## RhopH3 – High molecular weight rhoptry protein 3, Plasmodium falciparum

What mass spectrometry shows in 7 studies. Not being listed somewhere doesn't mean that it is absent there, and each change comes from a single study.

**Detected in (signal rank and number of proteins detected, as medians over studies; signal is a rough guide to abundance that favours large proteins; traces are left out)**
cultured cells [rank 150 of 3500 (3 studies, 140 to 160)]
asexual blood stage (Plasmodium falciparum with Homo sapiens) [rank 220 of 5900 (1 study)]
gametocytes [rank 310 of 3300 (2 studies, 140 to 490)]
ookinetes [rank 420 of 1400 (1 study)]

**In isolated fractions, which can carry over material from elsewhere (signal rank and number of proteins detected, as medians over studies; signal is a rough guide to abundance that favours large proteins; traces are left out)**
gametocytes, 25-35% sucrose fraction [rank 400 of 1600 (1 study)]